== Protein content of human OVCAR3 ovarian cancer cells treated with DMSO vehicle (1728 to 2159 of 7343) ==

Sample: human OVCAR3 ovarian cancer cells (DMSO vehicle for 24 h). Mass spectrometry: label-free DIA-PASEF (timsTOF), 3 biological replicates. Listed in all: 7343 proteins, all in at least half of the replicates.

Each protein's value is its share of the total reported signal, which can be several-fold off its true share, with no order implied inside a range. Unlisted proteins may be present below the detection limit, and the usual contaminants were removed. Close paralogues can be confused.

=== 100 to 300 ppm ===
AACS (Acetoacetyl-CoA synthetase) [Q86V21]; ACAT2 (Acetyl-CoA acetyltransferase, cytosolic) [Q9BWD1]; ACLY (ATP-citrate synthase) [P53396]; ACOT13 (Acyl-coenzyme A thioesterase 13) [Q9NPJ3]; ACOT8 (Acyl-coenzyme A thioesterase 8) [O14734]; ADAM17 (Disintegrin and metalloproteinase domain-containing protein 17) [P78536]; AGPAT2 (1-acyl-sn-glycerol-3-phosphate acyltransferase beta) [O15120]; AHCTF1 (Protein ELYS) [Q8WYP5]; AHSA1 (Activator of 90 kDa heat shock protein ATPase homolog 1) [O95433].
AIP (AH receptor-interacting protein) [O00170]; AKR1B1 (Aldo-keto reductase family 1 member B1) [P15121]; ARPC1A (Actin-related protein 2/3 complex subunit 1A) [Q92747]; ARPC3 (Actin-related protein 2/3 complex subunit 3) [O15145]; ASNS (Asparagine synthetase [glutamine-hydrolyzing]) [P08243]; ATAD2 (ATPase family AAA domain-containing protein 2) [Q6PL18]; ATP6V0A2 (V-type proton ATPase 116 kDa subunit a 2) [Q9Y487]; ATP6V1A (V-type proton ATPase catalytic subunit A) [P38606]; ATPAF2 (ATP synthase mitochondrial F1 complex assembly factor 2) [Q8N5M1].
AURKB (Aurora kinase B) [Q96GD4]; BAG2 (BAG family molecular chaperone regulator 2) [O95816]; BAG6 (Large proline-rich protein BAG6) [P46379]; BCAS2 (Pre-mRNA-splicing factor SPF27) [O75934]; BID (BH3-interacting domain death agonist) [P55957]; C19orf47 (Uncharacterized protein C19orf47) [Q8N9M1]; CAD (Multifunctional protein CAD) [P27708]; CDH6 (Cadherin-6) [P55285]; CDK9 (Cyclin-dependent kinase 9) [P50750].
CDV3 (Protein CDV3 homolog) [Q9UKY7]; CEBPB (CCAAT/enhancer-binding protein beta) [P17676]; CERS2 (Ceramide synthase 2) [Q96G23]; CHAMP1 (Chromosome alignment-maintaining phosphoprotein 1) [Q96JM3]; CLGN (Calmegin) [O14967]; CMC1 (COX assembly mitochondrial protein homolog) [Q7Z7K0]; COL18A1 (Collagen alpha-1(XVIII) chain) [P39060]; COPS3 (COP9 signalosome complex subunit 3) [Q9UNS2]; COQ5 (2-methoxy-6-polyprenyl-1,4-benzoquinol methylase, mitochondrial) [Q5HYK3].
COQ6 (Ubiquinone biosynthesis monooxygenase COQ6, mitochondrial) [Q9Y2Z9]; COQ8B (Atypical kinase COQ8B, mitochondrial) [Q96D53]; CPSF2 (Cleavage and polyadenylation specificity factor subunit 2) [Q9P2I0]; CRNKL1 (Crooked neck-like protein 1) [Q9BZJ0]; CSNK1A1 (Casein kinase I isoform alpha) [P48729]; CSNK2B (Casein kinase II subunit beta) [P67870]; CSTF2 (Cleavage stimulation factor subunit 2) [P33240]; CTBP1 (C-terminal-binding protein 1) [Q13363]; CUL2 (Cullin-2) [Q13617].
CWC22 (Pre-mRNA-splicing factor CWC22 homolog) [Q9HCG8]; CXXC1 (CXXC-type zinc finger protein 1) [Q9P0U4]; DCTN2 (Dynactin subunit 2) [Q13561]; DDX54 (ATP-dependent RNA helicase DDX54) [Q8TDD1]; DDX6 (Probable ATP-dependent RNA helicase DDX6) [P26196]; DNAJB1 (DnaJ homolog subfamily B member 1) [P25685]; DNAJC13 (DnaJ homolog subfamily C member 13) [O75165]; DNAJC16 (DnaJ homolog subfamily C member 16) [Q9Y2G8]; DNMT1 (DNA (cytosine-5)-methyltransferase 1) [P26358].
EBNA1BP2 (Probable rRNA-processing protein EBP2) [Q99848]; EDC4 (Enhancer of mRNA-decapping protein 4) [Q6P2E9]; EHMT1 (Histone-lysine N-methyltransferase EHMT1) [Q9H9B1]; EIF2A (Eukaryotic translation initiation factor 2A) [Q9BY44]; EIF3H (Eukaryotic translation initiation factor 3 subunit H) [O15372]; EIF5 (Eukaryotic translation initiation factor 5) [P55010]; EMC4 (ER membrane protein complex subunit 4) [Q5J8M3]; EMC8 (ER membrane protein complex subunit 8) [O43402]; ESF1 (ESF1 homolog) [Q9H501].
EXOSC10 (Exosome complex component 10) [Q01780]; FADS2 (Acyl-CoA 6-desaturase) [O95864]; FDFT1 (Squalene synthase) [P37268]; FDPS (Farnesyl pyrophosphate synthase) [P14324]; FLNC (Filamin-C) [Q14315]; FNBP4 (Formin-binding protein 4) [Q8N3X1]; GATAD2B (Transcriptional repressor p66-beta) [Q8WXI9]; GDAP1 (Ganglioside-induced differentiation-associated protein 1) [Q8TB36]; GLUD2 (Glutamate dehydrogenase 2, mitochondrial) [P49448].
GMPS (GMP synthase [glutamine-hydrolyzing]) [P49915]; GNPAT (Dihydroxyacetone phosphate acyltransferase) [O15228]; GOLIM4 (Golgi integral membrane protein 4) [O00461]; GOLM2 (Protein GOLM2) [Q6P4E1]; GOLPH3 (Golgi phosphoprotein 3) [Q9H4A6]; GORASP2 (Golgi reassembly-stacking protein 2) [Q9H8Y8]; GSTO1 (Glutathione S-transferase omega-1) [P78417]; GTF3C2 (General transcription factor 3C polypeptide 2) [Q8WUA4]; HMGA2 (High mobility group protein HMGI-C) [P52926].
HNRNPLL (Heterogeneous nuclear ribonucleoprotein L-like) [Q8WVV9]; HSD17B7 (3-keto-steroid reductase/17-beta-hydroxysteroid dehydrogenase 7) [P56937]; HSDL1 (Inactive hydroxysteroid dehydrogenase-like protein 1) [Q3SXM5]; KIF23 (Kinesin-like protein KIF23) [Q02241]; LASP1 (LIM and SH3 domain protein 1) [Q14847]; LEMD2 (LEM domain-containing protein 2) [Q8NC56]; MACF1 (Microtubule-actin cross-linking factor 1, isoforms 1/2/3/4/5) [Q9UPN3]; MAN1B1 (Endoplasmic reticulum mannosyl-oligosaccharide 1,2-alpha-mannosidase) [Q9UKM7]; MANF (Mesencephalic astrocyte-derived neurotrophic factor) [P55145].
MICOS13 (MICOS complex subunit MIC13) [Q5XKP0]; MPRIP (Myosin phosphatase Rho-interacting protein) [Q6WCQ1]; MRPS18C (Small ribosomal subunit protein bS18m) [Q9Y3D5]; MRPS24 (Small ribosomal subunit protein uS3m) [Q96EL2]; NARS2 (Asparaginyl-tRNA synthetase) [Q96I59]; NDUFA7 (NADH dehydrogenase [ubiquinone] 1 alpha subcomplex subunit 7) [O95182]; NDUFAF7 (Protein arginine methyltransferase NDUFAF7, mitochondrial) [Q7L592]; NFIB (Nuclear factor 1 B-type) [O00712]; NOP53 (Ribosome biogenesis protein NOP53) [Q9NZM5].
NSUN2 (RNA cytosine C(5)-methyltransferase NSUN2) [Q08J23]; NUP153 (Nuclear pore complex protein Nup153) [P49790]; NUP188 (Nucleoporin NUP188) [Q5SRE5]; PAFAH1B1 (Platelet-activating factor acetylhydrolase IB subunit beta) [P43034]; PAIP1 (Polyadenylate-binding protein-interacting protein 1) [Q9H074]; PALS1 (Protein PALS1) [Q8N3R9]; PBRM1 (Protein polybromo-1) [Q86U86]; PDE12 (2',5'-phosphodiesterase 12) [Q6L8Q7]; PDP1 ([Pyruvate dehydrogenase [acetyl-transferring]]-phosphatase 1, mitochondrial) [Q9P0J1].
PHF14 (PHD finger protein 14) [O94880]; POP1 (Ribonucleases P/MRP protein subunit POP1) [Q99575]; PPIL4 (Peptidyl-prolyl cis-trans isomerase-like 4) [Q8WUA2]; PQBP1 (Polyglutamine-binding protein 1) [O60828]; PTBP2 (Polypyrimidine tract-binding protein 2) [Q9UKA9]; RAB22A (Ras-related protein Rab-22A) [Q9UL26]; RAI14 (Ankycorbin) [Q9P0K7]; RBM10 (RNA-binding protein 10) [P98175]; RBM47 (RNA-binding protein 47) [A0AV96].
RCOR1 (REST corepressor 1) [Q9UKL0]; RPL36AL (Ribosomal protein eL42-like) [Q969Q0]; SCAMP2 (Secretory carrier-associated membrane protein 2) [O15127]; SCFD1 (Sec1 family domain-containing protein 1) [Q8WVM8]; SLC25A22 (Mitochondrial glutamate carrier 1) [Q9H936]; SLC25A46 (Mitochondrial outer membrane protein SLC25A46) [Q96AG3]; SMARCA4 (SWI/SNF-related matrix-associated actin-dependent regulator of chromatin subfamily A member 4) [P51532]; SMARCE1 (SWI/SNF-related matrix-associated actin-dependent regulator of chromatin subfamily E member 1) [Q969G3]; SOD1 (Superoxide dismutase [Cu-Zn]) [P00441].
STK17A (Serine/threonine-protein kinase 17A) [Q9UEE5]; STXBP2 (Syntaxin-binding protein 2) [Q15833]; THAP12 (52 kDa repressor of the inhibitor of the protein kinase) [O43422]; TMED4 (Transmembrane emp24 domain-containing protein 4) [Q7Z7H5]; TMF1 (TATA element modulatory factor) [P82094]; TOX4 (TOX high mobility group box family member 4) [O94842]; TP53BP1 (TP53-binding protein 1) [Q12888]; TPD52L2 (Tumor protein D54) [O43399]; TRADD (Tumor necrosis factor receptor type 1-associated DEATH domain protein) [Q15628].
TRIM25 (E3 ubiquitin/ISG15 ligase TRIM25) [Q14258]; TRIP11 (Thyroid receptor-interacting protein 11) [Q15643]; TUSC3 (Dolichyl-diphosphooligosaccharide--protein glycosyltransferase subunit TUSC3) [Q13454]; UCHL5 (Ubiquitin carboxyl-terminal hydrolase isozyme L5) [Q9Y5K5]; UFSP2 (Ufm1-specific protease 2) [Q9NUQ7]; VAMP7 (Vesicle-associated membrane protein 7) [P51809]; VIRMA (Protein virilizer homolog) [Q69YN4]; VPS4A (Vacuolar protein sorting-associated protein 4A) [Q9UN37]; XRCC1 (DNA repair protein XRCC1) [P18887].
XXYLT1 (Xyloside xylosyltransferase 1) [Q8NBI6]; YBX1 (Y-box-binding protein 1) [P67809]; ZMYM3 (Zinc finger MYM-type protein 3) [Q14202]; ZMYND8 (MYND-type zinc finger-containing chromatin reader ZMYND8) [Q9ULU4]; ZYX (Zyxin) [Q15942]; ZZEF1 (Zinc finger ZZ-type and EF-hand domain-containing protein 1) [O43149].

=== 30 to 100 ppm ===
ACAA2 (3-ketoacyl-CoA thiolase, mitochondrial) [P42765]; ACOX1 (Peroxisomal acyl-coenzyme A oxidase 1) [Q15067]; ACSF2 (Medium-chain acyl-CoA ligase ACSF2, mitochondrial) [Q96CM8]; ADGRL1 (Adhesion G protein-coupled receptor L1) [O94910]; ADH5 (Alcohol dehydrogenase class-3) [P11766]; ADRM1 (Proteasomal ubiquitin receptor ADRM1) [Q16186]; ADSL (Adenylosuccinate lyase) [P30566]; AIFM2 (Ferroptosis suppressor protein 1) [Q9BRQ8]; AKR1A1 (Aldo-keto reductase family 1 member A1) [P14550]; ALDH5A1 (Succinate-semialdehyde dehydrogenase, mitochondrial) [P51649]; ALG2 (Alpha-1,3/1,6-mannosyltransferase ALG2) [Q9H553]; AMFR (E3 ubiquitin-protein ligase AMFR) [Q9UKV5]; ANXA3 (Annexin A3) [P12429]; AP1M1 (AP-1 complex subunit mu-1) [Q9BXS5]; APOL2 (Apolipoprotein L2) [Q9BQE5]; APPL1 (DCC-interacting protein 13-alpha) [Q9UKG1]; ARL1 (ADP-ribosylation factor-like protein 1) [P40616]; ASH1L (Histone-lysine N-methyltransferase ASH1L) [Q9NR48]; ATP2C1 (Calcium-transporting ATPase type 2C member 1) [P98194]; ATP5MJ (ATP synthase F(0) complex subunit j, mitochondrial) [P56378]; ATP7A (Copper-transporting ATPase 1) [Q04656]; ATPAF1 (ATP synthase mitochondrial F1 complex assembly factor 1) [Q5TC12]; ATXN2L (Ataxin-2-like protein) [Q8WWM7]; BACC1 (BPTF-associated chromatin complex component 1) [Q8IXM2].
BOD1L1 (Biorientation of chromosomes in cell division protein 1-like 1) [Q8NFC6]; BYSL (Bystin) [Q13895]; CAMLG (Guided entry of tail-anchored proteins factor CAMLG) [P49069]; CARS2 (Probable cysteine--tRNA ligase, mitochondrial) [Q9HA77]; CAST (Calpastatin) [P20810]; CD2BP2 (CD2 antigen cytoplasmic tail-binding protein 2) [O95400]; CDK12 (Cyclin-dependent kinase 12) [Q9NYV4]; CDKN2A (Cyclin-dependent kinase inhibitor 2A) [P42771]; CHORDC1 (Cysteine and histidine-rich domain-containing protein 1) [Q9UHD1]; CHP1 (Calcineurin B homologous protein 1) [Q99653]; CIRBP (Cold-inducible RNA-binding protein) [Q14011]; CKAP5 (Cytoskeleton-associated protein 5) [Q14008]; CLCC1 (Chloride channel CLIC-like protein 1) [Q96S66]; CLCN7 (H(+)/Cl(-) exchange transporter 7) [P51798]; CMPK1 (UMP-CMP kinase) [P30085]; CNN3 (Calponin-3) [Q15417]; CNPY2 (Protein canopy homolog 2) [Q9Y2B0]; COA3 (Cytochrome c oxidase assembly factor 3 homolog, mitochondrial) [Q9Y2R0]; COL12A1 (Collagen alpha-1(XII) chain) [Q99715]; COL4A1 (Collagen alpha-1(IV) chain) [P02462]; COLGALT1 (Procollagen galactosyltransferase 1) [Q8NBJ5]; COQ3 (Ubiquinone biosynthesis O-methyltransferase, mitochondrial) [Q9NZJ6]; COQ9 (Ubiquinone biosynthesis protein COQ9, mitochondrial) [O75208]; CPD (Carboxypeptidase D) [O75976].
CPVL (Probable serine carboxypeptidase CPVL) [Q9H3G5]; CST3 (Cystatin-C) [P01034]; DCAF7 (DDB1- and CUL4-associated factor 7) [P61962]; DDRGK1 (DDRGK domain-containing protein 1) [Q96HY6]; DDX41 (Probable ATP-dependent RNA helicase DDX41) [Q9UJV9]; DDX49 (Probable ATP-dependent RNA helicase DDX49) [Q9Y6V7]; DDX56 (Probable ATP-dependent RNA helicase DDX56) [Q9NY93]; DHRS4 (Dehydrogenase/reductase SDR family member 4) [Q9BTZ2]; DIDO1 (Death-inducer obliterator 1) [Q9BTC0]; DNAJB12 (DnaJ homolog subfamily B member 12) [Q9NXW2]; DNAJC3 (DnaJ homolog subfamily C member 3) [Q13217]; DNAJC7 (DnaJ homolog subfamily C member 7) [Q99615]; DPF2 (Zinc finger protein ubi-d4) [Q92785]; DPY30 (Protein dpy-30 homolog) [Q9C005]; DYNC1LI1 (Cytoplasmic dynein 1 light intermediate chain 1) [Q9Y6G9]; EEA1 (Early endosome antigen 1) [Q15075]; EED (Polycomb protein EED) [O75530]; EHMT2 (Histone-lysine N-methyltransferase EHMT2) [Q96KQ7]; EIF1AX (Eukaryotic translation initiation factor 1A, X-chromosomal) [P47813]; EIF3D (Eukaryotic translation initiation factor 3 subunit D) [O15371]; EIF3M (Eukaryotic translation initiation factor 3 subunit M) [Q7L2H7]; EIF4A2 (Eukaryotic initiation factor 4A-II) [Q14240]; EPPK1 (Epiplakin) [P58107]; F10 (Coagulation factor X) [P00742].
FASTKD2 (FAST kinase domain-containing protein 2, mitochondrial) [Q9NYY8]; FKBP2 (Peptidyl-prolyl cis-trans isomerase FKBP2) [P26885]; FOXK1 (Forkhead box protein K1) [P85037]; GCDH (Glutaryl-CoA dehydrogenase, mitochondrial) [Q92947]; GDI2 (Rab GDP dissociation inhibitor beta) [P50395]; GLRX3 (Glutaredoxin-3) [O76003]; GNA11 (Guanine nucleotide-binding protein subunit alpha-11) [P29992]; GOLM1 (Golgi membrane protein 1) [Q8NBJ4]; GOPC (Golgi-associated PDZ and coiled-coil motif-containing protein) [Q9HD26]; GRAMD1A (Protein Aster-A) [Q96CP6]; GSPT1 (Eukaryotic peptide chain release factor GTP-binding subunit ERF3A) [P15170]; GSTZ1 (Maleylacetoacetate isomerase) [O43708]; GTF3C1 (General transcription factor 3C polypeptide 1) [Q12789]; GTF3C4 (General transcription factor 3C polypeptide 4) [Q9UKN8]; GXYLT1 (Glucoside xylosyltransferase 1) [Q4G148]; H6PD (GDH/6PGL endoplasmic bifunctional protein) [O95479]; HACD2 (Very-long-chain (3R)-3-hydroxyacyl-CoA dehydratase 2) [Q6Y1H2]; HARS1 (Histidine--tRNA ligase, cytoplasmic) [P12081]; HARS2 (Histidine--tRNA ligase, mitochondrial) [P49590]; HCFC1 (Host cell factor 1) [P51610]; HDHD5 (Haloacid dehalogenase-like hydrolase domain-containing 5) [Q9BXW7]; HERC2 (E3 ubiquitin-protein ligase HERC2) [O95714]; HINT2 (Adenosine 5'-monophosphoramidase HINT2) [Q9BX68]; HS2ST1 (Heparan sulfate 2-O-sulfotransferase 1) [Q7LGA3].
HSD17B11 (Estradiol 17-beta-dehydrogenase 11) [Q8NBQ5]; IDI1 (Isopentenyl-diphosphate Delta-isomerase 1) [Q13907]; IGF2R (Cation-independent mannose-6-phosphate receptor) [P11717]; IMP4 (U3 small nucleolar ribonucleoprotein protein IMP4) [Q96G21]; IPO4 (Importin-4) [Q8TEX9]; IPO8 (Importin-8) [O15397]; IRF2BP2 (Interferon regulatory factor 2-binding protein 2) [Q7Z5L9]; IWS1 (Protein IWS1 homolog) [Q96ST2]; JAG1 (Protein jagged-1) [P78504]; JAGN1 (Protein jagunal homolog 1) [Q8N5M9]; KDELR1 (ER lumen protein-retaining receptor 1) [P24390]; KDM6A (Lysine-specific demethylase 6A) [O15550]; KIF16B (Kinesin-like protein KIF16B) [Q96L93]; KIF2A (Kinesin-like protein KIF2A) [O00139]; KIFC1 (Kinesin-like protein KIFC1) [Q9BW19]; KMT2B (Histone-lysine N-methyltransferase 2B) [Q9UMN6]; KRAS (GTPase KRas) [P01116]; KYAT3 (Kynurenine--oxoglutarate transaminase 3) [Q6YP21]; LARS1 (Leucine--tRNA ligase, cytoplasmic) [Q9P2J5]; LARS2 (Leucine--tRNA ligase, mitochondrial) [Q15031]; LEO1 (RNA polymerase-associated protein LEO1) [Q8WVC0]; LIN9 (Protein lin-9 homolog) [Q5TKA1]; LMF2 (Lipase maturation factor 2) [Q9BU23]; LPCAT1 (Lysophosphatidylcholine acyltransferase 1) [Q8NF37].
LSM3 (U6 snRNA-associated Sm-like protein LSm3) [P62310]; MAD1L1 (Mitotic spindle assembly checkpoint protein MAD1) [Q9Y6D9]; MAK16 (Protein MAK16 homolog) [Q9BXY0]; MAN2B1 (Lysosomal alpha-mannosidase) [O00754]; MARS1 (Methionine--tRNA ligase, cytoplasmic) [P56192]; MBNL1 (Muscleblind-like protein 1) [Q9NR56]; MED23 (Mediator of RNA polymerase II transcription subunit 23) [Q9ULK4]; MEPCE (7SK snRNA methylphosphate capping enzyme) [Q7L2J0]; MFSD10 (Major facilitator superfamily domain-containing protein 10) [Q14728]; MGST2 (Microsomal glutathione S-transferase 2) [Q99735]; MOV10 (Helicase MOV-10) [Q9HCE1]; MPC1 (Mitochondrial pyruvate carrier 1) [Q9Y5U8]; MRPL23 (Large ribosomal subunit protein uL23m) [Q16540]; MRPL55 (Large ribosomal subunit protein mL55) [Q7Z7F7]; MRPS15 (Small ribosomal subunit protein uS15m) [P82914]; MRPS31 (Small ribosomal subunit protein mS31) [Q92665]; MSH2 (DNA mismatch repair protein Msh2) [P43246]; MSH6 (DNA mismatch repair protein Msh6) [P52701]; MT-ND1 (NADH-ubiquinone oxidoreductase chain 1) [P03886]; MTARC1 (Mitochondrial amidoxime-reducing component 1) [Q5VT66]; MTX3 (Metaxin-3) [Q5HYI7]; MYO18A (Unconventional myosin-XVIIIa) [Q92614]; MYO5C (Unconventional myosin-Vc) [Q9NQX4]; NADK2 (NAD kinase 2, mitochondrial) [Q4G0N4].
NBAS (NBAS subunit of NRZ tethering complex) [A2RRP1]; NCAPD2 (Condensin complex subunit 1) [Q15021]; NCKIPSD (NCK-interacting protein with SH3 domain) [Q9NZQ3]; NDUFS4 (NADH dehydrogenase [ubiquinone] iron-sulfur protein 4, mitochondrial) [O43181]; NF2 (Merlin) [P35240]; NFXL1 (NF-X1-type zinc finger protein NFXL1) [Q6ZNB6]; NGDN (Neuroguidin) [Q8NEJ9]; NIPBL (Nipped-B-like protein) [Q6KC79]; NLN (Neurolysin, mitochondrial) [Q9BYT8]; NMT1 (Glycylpeptide N-tetradecanoyltransferase 1) [P30419]; NOL10 (Nucleolar protein 10) [Q9BSC4]; NOL7 (U3 small nucleolar RNA-associated protein NOL7) [Q9UMY1]; NPM3 (Nucleoplasmin-3) [O75607]; NSA2 (Ribosome biogenesis protein NSA2 homolog) [O95478]; NTMT1 (N-terminal Xaa-Pro-Lys N-methyltransferase 1) [Q9BV86]; NTPCR (Cancer-related nucleoside-triphosphatase) [Q9BSD7]; NUCKS1 (Nuclear ubiquitous casein and cyclin-dependent kinase substrate 1) [Q9H1E3]; NUDT16L1 (Tudor-interacting repair regulator protein) [Q9BRJ7]; NUP85 (Nuclear pore complex protein Nup85) [Q9BW27]; OLA1 (Obg-like ATPase 1) [Q9NTK5]; ORC3 (Origin recognition complex subunit 3) [Q9UBD5]; OS9 (Protein OS-9) [Q13438]; OTULINL (Inactive ubiquitin thioesterase OTULINL) [Q9NUU6]; OXA1L (Mitochondrial inner membrane protein OXA1L) [Q15070].
PAF1 (RNA polymerase II-associated factor 1 homolog) [Q8N7H5]; PAK2 (Serine/threonine-protein kinase PAK 2) [Q13177]; PCBD2 (Pterin-4-alpha-carbinolamine dehydratase 2) [Q9H0N5]; PCCB (Propionyl-CoA carboxylase beta chain, mitochondrial) [P05166]; PEDS1 (Plasmanylethanolamine desaturase 1) [A5PLL7]; PEX11B (Peroxisomal membrane protein 11B) [O96011]; PFDN2 (Prefoldin subunit 2) [Q9UHV9]; PFDN5 (Prefoldin subunit 5) [Q99471]; PHF6 (PHD finger protein 6) [Q8IWS0]; PIGU (GPI-anchor transamidase component PIGU) [Q9H490]; PISD (Phosphatidylserine decarboxylase proenzyme, mitochondrial) [Q9UG56]; PKP3 (Plakophilin-3) [Q9Y446]; PLIN3 (Perilipin-3) [O60664]; PLPP6 (Polyisoprenoid diphosphate/phosphate phosphohydrolase PLPP6) [Q8IY26]; PLXNB2 (Plexin-B2) [O15031]; PNO1 (RNA-binding protein PNO1) [Q9NRX1]; POGZ (Pogo transposable element with ZNF domain) [Q7Z3K3]; POLR1A (DNA-directed RNA polymerase I subunit RPA1) [O95602]; POLR1C (DNA-directed RNA polymerases I and III subunit RPAC1) [O15160]; POLR1G (DNA-directed RNA polymerase I subunit RPA34) [O15446]; POLR2C (DNA-directed RNA polymerase II subunit RPB3) [P19387]; POLR2I (DNA-directed RNA polymerase II subunit RPB9) [P36954]; PPIL1 (Peptidyl-prolyl cis-trans isomerase-like 1) [Q9Y3C6]; PPP1R12A (Protein phosphatase 1 regulatory subunit 12A) [O14974].
PPP1R8 (Nuclear inhibitor of protein phosphatase 1) [Q12972]; PPP2R1B (Serine/threonine-protein phosphatase 2A 65 kDa regulatory subunit A beta isoform) [P30154]; PRCP (Lysosomal Pro-X carboxypeptidase) [P42785]; PRORP (Mitochondrial ribonuclease P catalytic subunit) [O15091]; PRPF38B (Pre-mRNA-splicing factor 38B) [Q5VTL8]; PRRC2A (Protein PRRC2A) [P48634]; PSMB3 (Proteasome subunit beta type-3) [P49720]; PSME3 (Proteasome activator complex subunit 3) [P61289]; PSMG1 (Proteasome assembly chaperone 1) [O95456]; PTCD2 (Pentatricopeptide repeat-containing protein 2, mitochondrial) [Q8WV60]; PTGFRN (Prostaglandin F2 receptor negative regulator) [Q9P2B2]; PTK2 (Focal adhesion kinase 1) [Q05397]; PTMA (Prothymosin alpha) [P06454]; PURA (Transcriptional activator protein Pur-alpha) [Q00577]; RAB13 (Ras-related protein Rab-13) [P51153]; RAB32 (Ras-related protein Rab-32) [Q13637]; RBBP5 (Retinoblastoma-binding protein 5) [Q15291]; RBM27 (RNA-binding protein 27) [Q9P2N5]; RBM6 (RNA-binding protein 6) [P78332]; RDX (Radixin) [P35241]; REEP4 (Receptor expression-enhancing protein 4) [Q9H6H4]; RIOX2 (Ribosomal oxygenase 2) [Q8IUF8]; RNMT (mRNA cap guanine-N(7) methyltransferase) [O43148]; RPAP3 (RNA polymerase II-associated protein 3) [Q9H6T3].
RPF1 (Ribosome production factor 1) [Q9H9Y2]; RPP25L (Ribonuclease P protein subunit p25-like protein) [Q8N5L8]; RPP38 (Ribonuclease P protein subunit p38) [P78345]; S100A14 (Protein S100-A14) [Q9HCY8]; SAMD4B (Protein Smaug homolog 2) [Q5PRF9]; SAP30BP (SAP30-binding protein) [Q9UHR5]; SART3 (Spliceosome associated factor 3, U4/U6 recycling protein) [Q15020]; SDF2L1 (Stromal cell-derived factor 2-like protein 1) [Q9HCN8]; SEC16A (Protein transport protein Sec16A) [O15027]; SEC61G (Protein transport protein Sec61 subunit gamma) [P60059]; SEPTIN8 (Septin-8) [Q92599]; SF3B6 (Splicing factor 3B subunit 6) [Q9Y3B4]; SHTN1 (Shootin-1) [A0MZ66]; SLC30A1 (Proton-coupled zinc antiporter SLC30A1) [Q9Y6M5]; SMARCAD1 (SWI/SNF-related matrix-associated actin-dependent regulator of chromatin subfamily A containing DEAD/H box 1) [Q9H4L7]; SMPDL3B (Acid sphingomyelinase-like phosphodiesterase 3b) [Q92485]; SNRPC (U1 small nuclear ribonucleoprotein C) [P09234]; SNX3 (Sorting nexin-3) [O60493]; SORT1 (Sortilin) [Q99523]; SPECC1L (Cytospin-A) [Q69YQ0]; SPRYD4 (SPRY domain-containing protein 4) [Q8WW59]; SQLE (Squalene monooxygenase) [Q14534]; SREK1 (Splicing regulatory glutamine/lysine-rich protein 1) [Q8WXA9]; SRPK1 (SRSF protein kinase 1) [Q96SB4].
STAT1 (Signal transducer and activator of transcription 1-alpha/beta) [P42224]; STAU1 (Double-stranded RNA-binding protein Staufen homolog 1) [O95793]; STUB1 (E3 ubiquitin-protein ligase CHIP) [Q9UNE7]; TARS2 (Threonine--tRNA ligase, mitochondrial) [Q9BW92]; TBCA (Tubulin-specific chaperone A) [O75347]; TEX2 (Testis-expressed protein 2) [Q8IWB9]; TFIP11 (Tuftelin-interacting protein 11) [Q9UBB9]; THOC7 (THO complex subunit 7) [Q6I9Y2]; TIA1 (Cytotoxic granule associated RNA binding protein TIA1) [P31483]; TIMM17B (Mitochondrial import inner membrane translocase subunit Tim17-B) [O60830]; TIMM9 (Mitochondrial import inner membrane translocase subunit Tim9) [Q9Y5J7]; TK1 (Thymidine kinase, cytosolic) [P04183]; TMED5 (Transmembrane emp24 domain-containing protein 5) [Q9Y3A6]; TMEM147 (BOS complex subunit TMEM147) [Q9BVK8]; TMT1B (Thiol S-methyltransferase TMT1B) [Q6UX53]; TNFAIP2 (Tumor necrosis factor alpha-induced protein 2) [Q03169]; TOR1AIP1 (Torsin-1A-interacting protein 1) [Q5JTV8]; TPD52 (Tumor protein D52) [P55327]; TRIM33 (E3 ubiquitin-protein ligase TRIM33) [Q9UPN9]; TSR1 (Pre-rRNA-processing protein TSR1 homolog) [Q2NL82]; TTC17 (Tetratricopeptide repeat protein 17) [Q96AE7]; TTN (Titin) [Q8WZ42]; TWF2 (Twinfilin-2) [Q6IBS0]; UBQLN1 (Ubiquilin-1) [Q9UMX0].
UBQLN4 (Ubiquilin-4) [Q9NRR5]; UTP11 (Probable U3 small nucleolar RNA-associated protein 11) [Q9Y3A2]; UTP20 (Small subunit processome component 20 homolog) [O75691]; UTP3 (Something about silencing protein 10) [Q9NQZ2]; UTP6 (U3 small nucleolar RNA-associated protein 6 homolog) [Q9NYH9]; UVRAG (UV radiation resistance-associated gene protein) [Q9P2Y5]; VBP1 (Prefoldin subunit 3) [P61758]; VTA1 (Vacuolar protein sorting-associated protein VTA1 homolog) [Q9NP79]; WFS1 (Wolframin) [O76024]; YARS1 (Tyrosine--tRNA ligase, cytoplasmic) [P54577]; YBEY (Endoribonuclease YbeY) [P58557]; YES1 (Tyrosine-protein kinase Yes) [P07947]; YTHDC1 (YTH domain-containing protein 1) [Q96MU7]; ZC3H11A (Zinc finger CCCH domain-containing protein 11A) [O75152]; ZC3H14 (Zinc finger CCCH domain-containing protein 14) [Q6PJT7]; ZFR (Zinc finger RNA-binding protein) [Q96KR1]; ZNF462 (Zinc finger protein 462) [Q96JM2]; ZNF629 (Zinc finger protein 629) [Q9UEG4].